**Spartin (Spg20) in Mus musculus**

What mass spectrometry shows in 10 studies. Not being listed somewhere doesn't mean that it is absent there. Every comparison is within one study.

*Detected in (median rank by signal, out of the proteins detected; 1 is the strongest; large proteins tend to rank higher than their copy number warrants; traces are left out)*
lens fiber cells | rank 800 of 2400 (1 study)
ML-1 cells | rank 1400 of 7000 (1 study)
muscle | rank 1600 of 3500 (1 study)
intestine | rank 1900 of 4500 (1 study)
prefrontal cortex | rank 3300 of 6200 (1 study)
bone marrow-derived macrophages | rank 3300 of 6100 (1 study)
Hepa 1-6 cells | rank 3100 of 4500 (1 study)
Th2 cells | rank 4100 of 7100 (1 study)

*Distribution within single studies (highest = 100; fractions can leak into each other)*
brain 100, liver 78, kidney 47

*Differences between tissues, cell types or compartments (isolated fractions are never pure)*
kidney vs brain — Mus musculus — 2.2× lower (n=2)

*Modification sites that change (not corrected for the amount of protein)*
S126 phosphorylation (Q3TVW1): 450 mOsm/l medium vs 350 mOsm/l control, both at 37 °C — quiescent primary lung fibroblasts from mice, grown to confluence in culture — 1.4× lower (n=2)
S126 phosphorylation (Q3TVW1): 32 °C vs 37 °C, both in 350 mOsm/l medium — quiescent primary lung fibroblasts from mice, grown to confluence in culture — 2× lower (n=2)